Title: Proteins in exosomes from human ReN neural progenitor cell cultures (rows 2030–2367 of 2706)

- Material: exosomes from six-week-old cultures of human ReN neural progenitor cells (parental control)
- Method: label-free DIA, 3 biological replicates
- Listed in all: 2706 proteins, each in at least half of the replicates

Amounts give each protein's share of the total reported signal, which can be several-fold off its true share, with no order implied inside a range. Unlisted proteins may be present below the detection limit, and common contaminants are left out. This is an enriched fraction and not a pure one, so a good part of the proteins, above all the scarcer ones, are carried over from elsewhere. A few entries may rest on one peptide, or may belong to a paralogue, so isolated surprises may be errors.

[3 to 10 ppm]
- AASDHPPT, L-aminoadipate-semialdehyde dehydrogenase-phosphopantetheinyl transferase [Q9NRN7]
- AATF, Protein AATF [Q9NY61]
- ABI2, Abl interactor 2 [Q9NYB9]
- ACAA1, 3-ketoacyl-CoA thiolase, peroxisomal [P09110]
- ACAD9, Complex I assembly factor ACAD9, mitochondrial [Q9H845]
- ACADM, Medium-chain specific acyl-CoA dehydrogenase, mitochondrial [P11310]
- ACADS, Short-chain specific acyl-CoA dehydrogenase, mitochondrial [P16219]
- ADAM17, Disintegrin and metalloproteinase domain-containing protein 17 [P78536]
- ADAR, Double-stranded RNA-specific adenosine deaminase [P55265]
- ADNP, Activity-dependent neuroprotector homeobox protein [Q9H2P0]
- AIMP1, Aminoacyl tRNA synthase complex-interacting multifunctional protein 1 [Q12904]
- AKAP8, A-kinase anchor protein 8 [O43823]
- ALDH18A1, Delta-1-pyrroline-5-carboxylate synthase [P54886]
- ALDH4A1, Delta-1-pyrroline-5-carboxylate dehydrogenase, mitochondrial [P30038]
- AMDHD2, N-acetylglucosamine-6-phosphate deacetylase [Q9Y303]
- ANKRD17, Ankyrin repeat domain-containing protein 17 [O75179]
- ANKRD28, Serine/threonine-protein phosphatase 6 regulatory ankyrin repeat subunit A [O15084]
- API5, Apoptosis inhibitor 5 [Q9BZZ5]
- APPL1, DCC-interacting protein 13-alpha [Q9UKG1]
- ARRB2, Beta-arrestin-2 [P32121]
- ARVCF, Splicing regulator ARVCF [O00192]
- ASH2L, Set1/Ash2 histone methyltransferase complex subunit ASH2 [Q9UBL3]
- ASMTL, Probable bifunctional dTTP/UTP pyrophosphatase/methyltransferase protein [O95671]
- ATP5PB, ATP synthase peripheral stalk subunit b, mitochondrial [P24539]
- ATRN, Attractin [O75882]
- BAZ1B, Tyrosine-protein kinase BAZ1B [Q9UIG0]
- BCAP29, B-cell receptor-associated protein 29 [Q9UHQ4]
- BCAP31, B-cell receptor-associated protein 31 [P51572]
- BCKDHA, 2-oxoisovalerate dehydrogenase subunit alpha, mitochondrial [P12694]
- BRIX1, Ribosome biogenesis protein BRX1 homolog [Q8TDN6]
- BROX, BRO1 domain-containing protein BROX [Q5VW32]
- CADM1, Cell adhesion molecule 1 [Q9BY67]
- CALCOCO1, Calcium-binding and coiled-coil domain-containing protein 1 [Q9P1Z2]
- CALD1, Caldesmon [Q05682]
- CAMKV, CaM kinase-like vesicle-associated protein [Q8NCB2]
- CAPNS1, Calpain small subunit 1 [P04632]
- CASP3, Caspase-3 [P42574]
- CCDC50, Coiled-coil domain-containing protein 50 [Q8IVM0]
- CCDC9, Coiled-coil domain-containing protein 9 [Q9Y3X0]
- CD82, CD82 antigen [P27701]
- CDC27, Cell division cycle protein 27 homolog [P30260]
- CEBPZ, CCAAT/enhancer-binding protein zeta [Q03701]
- CEMIP2, Cell surface hyaluronidase CEMIP2 [Q9UHN6]
- CERS1, Ceramide synthase 1 [P27544]
- CHODL, Chondrolectin [Q9H9P2]
- CHRDL1, Chordin-like protein 1 [Q9BU40]
- CLDND1, Claudin domain-containing protein 1 [Q9NY35]
- CLP1, Polyribonucleotide 5'-hydroxyl-kinase Clp1 [Q92989]
- CLPTM1, Putative lipid scramblase CLPTM1 [O96005]
- CMAS, N-acylneuraminate cytidylyltransferase [Q8NFW8]
- CMSS1, Protein CMSS1 [Q9BQ75]
- CMTM3, CKLF-like MARVEL transmembrane domain-containing protein 3 [Q96MX0]
- CMTR1, Cap-specific mRNA (nucleoside-2'-O-)-methyltransferase 1 [Q8N1G2]
- CNIH4, Protein cornichon homolog 4 [Q9P003]
- CNN3, Calponin-3 [Q15417]
- CNOT1, CCR4-NOT transcription complex subunit 1 [A5YKK6]
- CNPY2, Protein canopy homolog 2 [Q9Y2B0]
- CNPY3, Protein canopy homolog 3 [Q9BT09]
- COL14A1, Collagen alpha-1(XIV) chain [Q05707]
- COPS4, COP9 signalosome complex subunit 4 [Q9BT78]
- CPD, Carboxypeptidase D [O75976]
- CPE, Carboxypeptidase E [P16870]
- CPOX, Oxygen-dependent coproporphyrinogen-III oxidase, mitochondrial [P36551]
- CPQ, Carboxypeptidase Q [Q9Y646]
- CRACD, Capping protein-inhibiting regulator of actin dynamics [Q6ZU35]
- CSK, Tyrosine-protein kinase CSK [P41240]
- CST3, Cystatin-C [P01034]
- CTNND2, Catenin delta-2 [Q9UQB3]
- CUL1, Cullin-1 [Q13616]
- CUL2, Cullin-2 [Q13617]
- CUL4B, Cullin-4B [Q13620]
- DBNL, Drebrin-like protein [Q9UJU6]
- DBR1, Lariat debranching enzyme [Q9UK59]
- DCAF11, DDB1- and CUL4-associated factor 11 [Q8TEB1]
- DCAF7, DDB1- and CUL4-associated factor 7 [P61962]
- DDR1, Epithelial discoidin domain-containing receptor 1 [Q08345]
- DIAPH1, Protein diaphanous homolog 1 [O60610]
- DIS3L2, DIS3-like exonuclease 2 [Q8IYB7]
- DMD/UTRN, Dystrophin [P11532]
- DNAJC3, DnaJ homolog subfamily C member 3 [Q13217]
- DNPEP, Aspartyl aminopeptidase [Q9ULA0]
- DNTTIP2, Deoxynucleotidyltransferase terminal-interacting protein 2 [Q5QJE6]
- DPF2, Zinc finger protein ubi-d4 [Q92785]
- DPY19L3, Protein C-mannosyl-transferase DPY19L3 [Q6ZPD9]
- DUS2, tRNA-dihydrouridine(20) synthase [NAD(P)+]-like [Q9NX74]
- ECM1, Extracellular matrix protein 1 [Q16610]
- EFL1, Elongation factor-like GTPase 1 [Q7Z2Z2]
- EHD3, EH domain-containing protein 3 [Q9NZN3]
- EHMT1, Histone-lysine N-methyltransferase EHMT1 [Q9H9B1]
- EIF4G2, Eukaryotic translation initiation factor 4 gamma 2 [P78344]
- ELAC2, Zinc phosphodiesterase ELAC protein 2 [Q9BQ52]
- ELMOD2, ELMO domain-containing protein 2 [Q8IZ81]
- EMC1, ER membrane protein complex subunit 1 [Q8N766]
- EML3, Echinoderm microtubule-associated protein-like 3 [Q32P44]
- EMP3, Epithelial membrane protein 3 [P54852]
- ENOPH1, Enolase-phosphatase E1 [Q9UHY7]
- ENPP4, Bis(5'-adenosyl)-triphosphatase ENPP4 [Q9Y6X5]
- EPHB1, Ephrin type-B receptor 1 [P54762]
- ERAP1, Endoplasmic reticulum aminopeptidase 1 [Q9NZ08]
- ESYT1, Extended synaptotagmin-1 [Q9BSJ8]
- EXOC1, Exocyst complex component 1 [Q9NV70]
- EXOC2, Exocyst complex component 2 [Q96KP1]
- EXOC3, Exocyst complex component 3 [O60645]
- EXOSC5, Exosome complex component RRP46 [Q9NQT4]
- EXOSC9, Exosome complex component RRP45 [Q06265]
- FAM3C, Protein FAM3C [Q92520]
- FBP1, Fructose-1,6-bisphosphatase 1 [P09467]
- FBXW9, F-box/WD repeat-containing protein 9 [Q5XUX1]
- FERMT2, Fermitin family homolog 2 [Q96AC1]
- FLAD1, FAD synthase [Q8NFF5]
- FLII, Protein flightless-1 homolog [Q13045]
- FOCAD, Focadhesin [Q5VW36]
- FRYL, Protein furry homolog-like [O94915]
- FUNDC2, FUN14 domain-containing protein 2 [Q9BWH2]
- GAN, Gigaxonin [Q9H2C0]
- GATD3, Glutamine amidotransferase-like class 1 domain-containing protein 3, mitochondrial [P0DPI2]
- GCLM, Glutamate--cysteine ligase regulatory subunit [P48507]
- GDF11, Growth/differentiation factor 11 [O95390]
- GDF15, Growth/differentiation factor 15 [Q99988]
- GET4, Golgi to ER traffic protein 4 homolog [Q7L5D6]
- GFPT1, Glutamine--fructose-6-phosphate aminotransferase [isomerizing] 1 [Q06210]
- GM2A, Ganglioside GM2 activator [P17900]
- GMPPA, Mannose-1-phosphate guanylyltransferase regulatory subunit alpha [Q96IJ6]
- GOLGA7, Golgin subfamily A member 7 [Q7Z5G4]
- GPN1, GPN-loop GTPase 1 [Q9HCN4]
- GPR107, Protein GPR107 [Q5VW38]
- GPX3, Glutathione peroxidase 3 [P22352]
- GTF2F2, General transcription factor IIF subunit 2 [P13984]
- H6PD, GDH/6PGL endoplasmic bifunctional protein [O95479]
- HAGH, Hydroxyacylglutathione hydrolase, mitochondrial [Q16775]
- HCLS1, Hematopoietic lineage cell-specific protein [P14317]
- HEXIM1, Protein HEXIM1 [O94992]
- HIBCH, 3-hydroxyisobutyryl-CoA hydrolase, mitochondrial [Q6NVY1]
- HLA-B, HLA class I histocompatibility antigen, B alpha chain [P01889]
- HNRNPAB, Heterogeneous nuclear ribonucleoprotein A/B [Q99729]
- HS3ST6/HS3ST3B1/HS3ST3A1, Heparan sulfate glucosamine 3-O-sulfotransferase 6 [Q96QI5]
- HSPA13, Heat shock 70 kDa protein 13 [P48723]
- IARS2, Isoleucine--tRNA ligase, mitochondrial [Q9NSE4]
- ICAM5, Intercellular adhesion molecule 5 [Q9UMF0]
- IDI1, Isopentenyl-diphosphate Delta-isomerase 1 [Q13907]
- IGSF11, Immunoglobulin superfamily member 11 [Q5DX21]
- IMPACT, Protein IMPACT [Q9P2X3]
- INPPL1, Phosphatidylinositol 3,4,5-trisphosphate 5-phosphatase 2 [O15357]
- ITM2C, Integral membrane protein 2C [Q9NQX7]
- KCTD17, BTB/POZ domain-containing protein KCTD17 [Q8N5Z5]
- KIAA1549, UPF0606 protein KIAA1549 [Q9HCM3]
- KIF1A, Kinesin-like protein KIF1A [Q12756]
- KIF1B/KIF1A, Kinesin-like protein KIF1B [O60333]
- KIF2A, Kinesin-like protein KIF2A [O00139]
- KIFAP3, Kinesin-associated protein 3 [Q92845]
- KIRREL1, Kin of IRRE-like protein 1 [Q96J84]
- KLC4, Kinesin light chain 4 [Q9NSK0]
- KPNA1, Importin subunit alpha-5 [P52294]
- LARP7, La-related protein 7 [Q4G0J3]
- LCLAT1, Lysocardiolipin acyltransferase 1 [Q6UWP7]
- LNPEP, Leucyl-cystinyl aminopeptidase [Q9UIQ6]
- LONP1, Lon protease homolog, mitochondrial [P36776]
- LRRC40, Leucine-rich repeat-containing protein 40 [Q9H9A6]
- LRRN1, Leucine-rich repeat neuronal protein 1 [Q6UXK5]
- LSM2, U6 snRNA-associated Sm-like protein LSm2 [Q9Y333]
- LSM6, U6 snRNA-associated Sm-like protein LSm6 [P62312]
- LYAR, Cell growth-regulating nucleolar protein [Q9NX58]
- MAGED2, Melanoma-associated antigen D2 [Q9UNF1]
- MAN1A2, Mannosyl-oligosaccharide 1,2-alpha-mannosidase IB [O60476]
- MAN2A1, Alpha-mannosidase 2 [Q16706]
- MAP4, Microtubule-associated protein 4 [P27816]
- MBLAC2, Acyl-coenzyme A thioesterase MBLAC2 [Q68D91]
- MEAK7, MTOR-associated protein MEAK7 [Q6P9B6]
- MESD, LRP chaperone MESD [Q14696]
- MIER1, Mesoderm induction early response protein 1 [Q8N108]
- MMAB, Corrinoid adenosyltransferase MMAB [Q96EY8]
- MOB4, MOB-like protein phocein [Q9Y3A3]
- MOV10, Helicase MOV-10 [Q9HCE1]
- MPC2, Mitochondrial pyruvate carrier 2 [O95563]
- MPG, DNA-3-methyladenine glycosylase [P29372]
- MT-ATP6, ATP synthase F(0) complex subunit a [P00846]
- MT-CO2, Cytochrome c oxidase subunit 2 [P00403]
- MTDH, Protein LYRIC [Q86UE4]
- MTMR9, Myotubularin-related protein 9 [Q96QG7]
- MTR, Methionine synthase [Q99707]
- MYO1B, Unconventional myosin-Ib [O43795]
- NDRG3, Protein NDRG3 [Q9UGV2]
- NDUFB10, NADH dehydrogenase [ubiquinone] 1 beta subcomplex subunit 10 [O96000]
- NDUFS7, NADH dehydrogenase [ubiquinone] iron-sulfur protein 7, mitochondrial [O75251]
- NDUFV1, NADH dehydrogenase [ubiquinone] flavoprotein 1, mitochondrial [P49821]
- NELFCD, Negative elongation factor C/D [Q8IXH7]
- NEMF, Ribosome quality control complex subunit NEMF [O60524]
- NFIA, Nuclear factor 1 A-type [Q12857]
- NME3, Nucleoside diphosphate kinase 3 [Q13232]
- NME4, Nucleoside diphosphate kinase, mitochondrial [O00746]
- NOL6, Nucleolar protein 6 [Q9H6R4]
- NUDCD2, NudC domain-containing protein 2 [Q8WVJ2]
- NUDT10/NUDT11, Diphosphoinositol polyphosphate phosphohydrolase 3-alpha [Q8NFP7]
- NUDT16L1, Tudor-interacting repair regulator protein [Q9BRJ7]
- NUP155, Nuclear pore complex protein Nup155 [O75694]
- OGDH, 2-oxoglutarate dehydrogenase complex component E1 [Q02218]
- OSBPL1A, Oxysterol-binding protein-related protein 1 [Q9BXW6]
- OXSR1, Serine/threonine-protein kinase OSR1 [O95747]
- PABPC4, Polyadenylate-binding protein 4 [Q13310]
- PABPN1, Polyadenylate-binding protein 2 [Q86U42]
- PAFAH1B3, Platelet-activating factor acetylhydrolase IB subunit alpha1 [Q15102]
- PALS2, Protein PALS2 [Q9NZW5]
- PAM, Peptidyl-glycine alpha-amidating monooxygenase [P19021]
- PAPOLA, Poly(A) polymerase alpha [P51003]
- PAXBP1, PAX3- and PAX7-binding protein 1 [Q9Y5B6]
- PCID2, PCI domain-containing protein 2 [Q5JVF3]
- PCYT1A, Choline-phosphate cytidylyltransferase A [P49585]
- PDXK, Pyridoxal kinase [O00764]
- PHF6, PHD finger protein 6 [Q8IWS0]
- PIP4K2B, Phosphatidylinositol 5-phosphate 4-kinase type-2 beta [P78356]
- PITPNC1, Cytoplasmic phosphatidylinositol transfer protein 1 [Q9UKF7]
- PKN1, Serine/threonine-protein kinase N1 [Q16512]
- PLSCR4, Phospholipid scramblase 4 [Q9NRQ2]
- PLXDC2, Plexin domain-containing protein 2 [Q6UX71]
- POLR3E, DNA-directed RNA polymerase III subunit RPC5 [Q9NVU0]
- POP4, Ribonuclease P protein subunit p29 [O95707]
- PPAN, Suppressor of SWI4 1 homolog [Q9NQ55]
- PPID, Peptidyl-prolyl cis-trans isomerase D [Q08752]
- PPM1E, Protein phosphatase 1E [Q8WY54]
- PPP1CA, Serine/threonine-protein phosphatase PP1-alpha catalytic subunit [P62136]
- PPP2R2D, Serine/threonine-protein phosphatase 2A 55 kDa regulatory subunit B delta isoform [Q66LE6]
- PPP2R5E, Serine/threonine-protein phosphatase 2A 56 kDa regulatory subunit epsilon isoform [Q16537]
- PPP4R1, Serine/threonine-protein phosphatase 4 regulatory subunit 1 [Q8TF05]
- PPP6R1, Serine/threonine-protein phosphatase 6 regulatory subunit 1 [Q9UPN7]
- PREX1, Phosphatidylinositol 3,4,5-trisphosphate-dependent Rac exchanger 1 protein [Q8TCU6]
- PRKAR1A, cAMP-dependent protein kinase type I-alpha regulatory subunit [P10644]
- PRNP, Major prion protein [P04156]
- PSMB9, Proteasome subunit beta type-9 [P28065]
- PSMD10, 26S proteasome non-ATPase regulatory subunit 10 [O75832]
- PSME2, Proteasome activator complex subunit 2 [Q9UL46]
- PSME4, Proteasome activator complex subunit 4 [Q14997]
- PSMG1, Proteasome assembly chaperone 1 [O95456]
- PSPH, Phosphoserine phosphatase [P78330]
- PTPN23, Tyrosine-protein phosphatase non-receptor type 23 [Q9H3S7]
- PTPRE, Receptor-type tyrosine-protein phosphatase epsilon [P23469]
- PWP2, Periodic tryptophan protein 2 homolog [Q15269]
- QTRT2, Queuine tRNA-ribosyltransferase accessory subunit 2 [Q9H974]
- RAB4A, Ras-related protein Rab-4A [P20338]
- RANBP6, Ran-binding protein 6 [O60518]
- RBM8A, RNA-binding protein 8A [Q9Y5S9]
- RCL1, RNA 3'-terminal phosphate cyclase-like protein [Q9Y2P8]
- RELA, Transcription factor p65 [Q04206]
- RFT1, Man(5)GlcNAc(2)-PP-dolichol translocation protein RFT1 [Q96AA3]
- RFTN1, Raftlin [Q14699]
- RILPL1, RILP-like protein 1 [Q5EBL4]
- RNH1, Ribonuclease inhibitor [P13489]
- ROCK2, Rho-associated protein kinase 2 [O75116]
- RPAP1, RNA polymerase II-associated protein 1 [Q9BWH6]
- RRAGB/RRAGA, Ras-related GTP-binding protein B [Q5VZM2]
- RRAS2, Ras-related protein R-Ras2 [P62070]
- RRP15, RRP15-like protein [Q9Y3B9]
- RUSF1, RUS family member 1 [Q96GQ5]
- S100A16, Protein S100-A16 [Q96FQ6]
- SACM1L, Phosphatidylinositol-3-phosphatase SAC1 [Q9NTJ5]
- SART1, U4/U6.U5 tri-snRNP-associated protein 1 [O43290]
- SBF1, Myotubularin-related protein 5 [O95248]
- SCAMP2, Secretory carrier-associated membrane protein 2 [O15127]
- SCYL1, N-terminal kinase-like protein [Q96KG9]
- SDSL, Serine dehydratase-like [Q96GA7]
- SEC14L2, SEC14-like protein 2 [O76054]
- SEC23A, Protein transport protein Sec23A [Q15436]
- SEC23B, Protein transport protein Sec23B [Q15437]
- SEC24B, Protein transport protein Sec24B [O95487]
- SEL1L, Protein sel-1 homolog 1 [Q9UBV2]
- SERBP1, SERPINE1 mRNA-binding protein 1 [Q8NC51]
- SERINC1, Serine incorporator 1 [Q9NRX5]
- SETD3, Actin-histidine N-methyltransferase [Q86TU7]
- SFT2D2, Vesicle transport protein SFT2B [O95562]
- SFXN5, Sideroflexin-5 [Q8TD22]
- SH3BGR, SH3 domain-binding glutamic acid-rich protein [P55822]
- SH3GLB1, Endophilin-B1 [Q9Y371]
- SH3PXD2B, SH3 and PX domain-containing protein 2B [A1X283]
- SHISA4, Protein shisa-4 [Q96DD7]
- SHPK, Sedoheptulokinase [Q9UHJ6]
- SIAE, Sialate O-acetylesterase [Q9HAT2]
- SIRT1, NAD-dependent protein deacetylase sirtuin-1 [Q96EB6]
- SLC19A1, Reduced folate transporter [P41440]
- SLC37A4, Glucose-6-phosphate exchanger SLC37A4 [O43826]
- SLC5A6, Sodium-dependent multivitamin transporter [Q9Y289]
- SMCHD1, Structural maintenance of chromosomes flexible hinge domain-containing protein 1 [A6NHR9]
- SNRPGP15/SNRPG, Putative small nuclear ribonucleoprotein G-like protein 15 [A8MWD9]
- SRCAP, Helicase SRCAP [Q6ZRS2]
- SRI, Sorcin [P30626]
- ST8SIA1, Alpha-N-acetylneuraminide alpha-2,8-sialyltransferase [Q92185]
- STAT3, Signal transducer and activator of transcription 3 [P40763]
- STK25/STK26, Serine/threonine-protein kinase 25 [O00506]
- STRN3, Striatin-3 [Q13033]
- SUCLA2, Succinate--CoA ligase [ADP-forming] subunit beta, mitochondrial [Q9P2R7]
- SUPT4H1, Transcription elongation factor SPT4 [P63272]
- SYMPK, Symplekin [Q92797]
- TENM3, Teneurin-3 [Q9P273]
- TGFBRAP1, Transforming growth factor-beta receptor-associated protein 1 [Q8WUH2]
- TGOLN2, Trans-Golgi network integral membrane protein 2 [O43493]
- THEM6, Protein THEM6 [Q8WUY1]
- THG1L, Probable tRNA(His) guanylyltransferase [Q9NWX6]
- THOC2, THO complex subunit 2 [Q8NI27]
- THOC6, THO complex subunit 6 [Q86W42]
- THYN1, Thymocyte nuclear protein 1 [Q9P016]
- TMCO1, Calcium load-activated calcium channel [Q9UM00]
- TMEM132B, Transmembrane protein 132B [Q14DG7]
- TMEM132E, Transmembrane protein 132E [Q6IEE7]
- TMEM231, Transmembrane protein 231 [Q9H6L2]
- TNPO3, Transportin-3 [Q9Y5L0]
- TOMM34, Mitochondrial import receptor subunit TOM34 [Q15785]
- TPM1, Tropomyosin alpha-1 chain [P09493]
- TPT1, Translationally-controlled tumor protein [P13693]
- TRA2B, Transformer-2 protein homolog beta [P62995]
- TRIM25, E3 ubiquitin/ISG15 ligase TRIM25 [Q14258]
- TRIP12, E3 ubiquitin-protein ligase TRIP12 [Q14669]
- TSN, Translin [Q15631]
- TTC1, Tetratricopeptide repeat protein 1 [Q99614]
- TWF1, Twinfilin-1 [Q12792]
- U2AF1, Splicing factor U2AF 35 kDa subunit [Q01081]
- UBE4B, Ubiquitin conjugation factor E4 B [O95155]
- UBR7, Putative E3 ubiquitin-protein ligase UBR7 [Q8N806]
- UFD1, Ubiquitin recognition factor in ER-associated degradation protein 1 [Q92890]
- UPP1, Uridine phosphorylase 1 [Q16831]
- UROD, Uroporphyrinogen decarboxylase [P06132]
- USP24, Ubiquitin carboxyl-terminal hydrolase 24 [Q9UPU5]
- USP47, Ubiquitin carboxyl-terminal hydrolase 47 [Q96K76]
- UTP15, U3 small nucleolar RNA-associated protein 15 homolog [Q8TED0]
- UTP4, U3 small nucleolar RNA-associated protein 4 homolog [Q969X6]
- UTRN, Utrophin [P46939]
- VAPA, Vesicle-associated membrane protein-associated protein A [Q9P0L0]
- VAV2, Guanine nucleotide exchange factor VAV2 [P52735]
- VBP1, Prefoldin subunit 3 [P61758]
- VPS26A/VPS26B, Vacuolar protein sorting-associated protein 26A [O75436]
- VPS39, Vam6/Vps39-like protein [Q96JC1]
- VTA1, Vacuolar protein sorting-associated protein VTA1 homolog [Q9NP79]
- WASL, Actin nucleation-promoting factor WASL [O00401]
- WDR3, WD repeat-containing protein 3 [Q9UNX4]
- WDR44, WD repeat-containing protein 44 [Q5JSH3]
- WDR91, WD repeat-containing protein 91 [A4D1P6]
- WNK1, Serine/threonine-protein kinase WNK1 [Q9H4A3]
- WNT5A, Protein Wnt-5a [P41221]
- XAB2, Pre-mRNA-splicing factor SYF1 [Q9HCS7]
- YIPF3, Protein YIPF3 [Q9GZM5]
- ZCCHC8, Zinc finger CCHC domain-containing protein 8 [Q6NZY4]